Title: Adenylate kinase 9 (AK9) in Homo sapiens

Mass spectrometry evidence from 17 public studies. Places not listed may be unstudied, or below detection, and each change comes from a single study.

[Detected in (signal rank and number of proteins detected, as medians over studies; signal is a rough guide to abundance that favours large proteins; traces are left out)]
NT2-D1 cells | rank 840 of 4800 (1 study)
colon goblet cells | rank 1000 of 6800 (1 study)
sperm | rank 1300 of 4000 (7 studies, 450 to 1800)
colon organoids | rank 1700 of 7500 (1 study)
transplanted colon organoids | rank 1700 of 6700 (1 study)
blood outgrowth endothelial cells | rank 2600 of 8300 (1 study)
heart left ventricle | rank 1500 of 2500 (1 study)
bronchoalveolar lavage fluid | rank 2200 of 4600 (1 study)
HUVEC | rank 3200 of 8500 (1 study)
cardiac endothelial cells | rank 3400 of 8400 (1 study)
aortic endothelial cells | rank 3400 of 8600 (1 study)
nasal epithelium ALI culture | rank 2400 of 4300 (1 study)
nasal epithelium ALI culture (Homo sapiens with Severe acute respiratory syndrome coronavirus 2) | rank 2500 of 4300 (1 study)
lung endothelial cells | rank 3500 of 8500 (1 study)
brain endothelial cells | rank 3500 of 8500 (1 study)
liver endothelial cells | rank 3800 of 8400 (1 study)
kidney endothelial cells | rank 4100 of 8500 (1 study)
iPSC-derived cardiomyocytes | rank 4000 of 6000 (1 study)

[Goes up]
human U937 promonocytic cells; DON plus prostratin vs untreated: 1.4× (n=3)

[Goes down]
human HEK293T cells; MG132 vs DMSO in complete medium: 1.6× (n=4)
human HEK293T cells; MG132 vs DMSO in cysteine-free medium: 1.7× (n=4)
human ReNcell neural stem cells differentiated into neurons; day 3 vs day 0 of neuronal induction, 2D culture: 1.3× (n=2)
human ReNcell neural stem cells differentiated into neurons; day 8 vs day 0 of neuronal induction, 2D culture: 1.4× (n=2)
human ReNcell neural stem cells differentiated into neurons; day 18 vs day 0 of neuronal induction, 2D culture: 1.4× (n=2)
human ReNcell neural stem cells differentiated into neurons; day 8 vs day 0 of neuronal induction, 3D culture: 1.7× (n=2)
human ReNcell neural stem cells differentiated into neurons; day 18 vs day 0 of neuronal induction, 3D culture: 1.8× (n=2)